**Pregnenolone sulfate**

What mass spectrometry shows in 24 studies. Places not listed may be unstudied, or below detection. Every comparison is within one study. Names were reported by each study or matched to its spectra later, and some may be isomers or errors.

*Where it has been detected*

- blood plasma (Homo sapiens) [13 studies]
- blood serum (Homo sapiens) [6 studies]
- feces (Homo sapiens) [4 studies]
- urine (Homo sapiens) [3 studies]
- feces (microbial community with Homo sapiens) [2 studies]
- blood serum (Homo sapiens with Plasmodium falciparum) [1 study]
- liver (Homo sapiens) [1 study]
- blood (Homo sapiens) [1 study]
- feces (Mus musculus) [1 study]

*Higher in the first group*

- high-dose glucagon infusion 4 h vs before infusion [blood plasma of healthy adults with overweight or obesity]: 3.6-fold (n=10)
- Plasmodium falciparum malaria vs before infection [serum of children]: 3.7-fold (n=99)

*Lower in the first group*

- Plasmodium falciparum infection vs non-infected [serum of children from Burkina Faso]: 1.6-fold (n=53)
- age 6 months vs birth [feces of infants and young children]: 14-fold (n=40)
- age 24 months vs birth [feces of infants and young children]: 340-fold (n=40)